## Glutathione S-transferase LANCL1 (LANCL1), Bos taurus

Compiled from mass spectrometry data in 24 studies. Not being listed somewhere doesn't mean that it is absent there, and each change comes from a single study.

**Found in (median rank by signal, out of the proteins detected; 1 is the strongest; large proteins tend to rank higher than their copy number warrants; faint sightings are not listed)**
* cerebral cortex; rank 210 of 1200 (1 study)
* submandibular gland; rank 430 of 3100 (1 study)
* sperm; rank 330 of 1700 (3 studies, 280 to 340)
* anterior pituitary; rank 500 of 3800 (1 study)
* oocytes; rank 270 of 840 (1 study)
* skeletal muscle; rank 300 of 940 (1 study)
* vitreous humor; rank 390 of 1200 (1 study)
* longissimus thoracis muscle; rank 300 of 600 (1 study)
* rumen epithelium; rank 750 of 3000 (1 study)
* arcuate nucleus; rank 920 of 4300 (1 study)
* kidney; rank 1200 of 5200 (1 study)
* peripheral blood lymphocytes; rank 830 of 1900 (1 study)
* testis; rank 1300 of 4400 (1 study)
* corpus luteum; rank 870 of 1700 (1 study)
* embryo; rank 1000 of 1700 (1 study)
* cumulus cells; rank 1200 of 2100 (1 study)
* 8-12 cell embryo; rank 1100 of 1600 (1 study)
* MDBK cells; rank 2100 of 3100 (1 study)
* granulosa cells; rank 2400 of 4100 (1 study)
* MDBK cells (Bos taurus with Caprine alphaherpesvirus 1); rank 2100 of 3100 (1 study)
* myoblasts; rank 3100 of 4800 (1 study)

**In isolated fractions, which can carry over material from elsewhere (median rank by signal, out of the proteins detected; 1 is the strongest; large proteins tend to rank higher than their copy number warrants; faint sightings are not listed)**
* vitreous humor, extracellular vesicles; rank 230 of 970 (1 study)

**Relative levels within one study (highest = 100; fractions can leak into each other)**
* ovarian cortex decellularized extracellular matrix 100, ovarian medulla decellularized extracellular matrix 97, oviduct decellularized extracellular matrix 65, endometrium decellularized extracellular matrix 36

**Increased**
* estrous cycle day 8-12 vs day 5-7 — corpus luteum of German Fleckvieh dairy cows — 2.1× (n=8)

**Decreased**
* injury plus cytokines vs untreated — culture medium of knee articular cartilage explants from 1-2-week-old calves — 4.1× (n=3)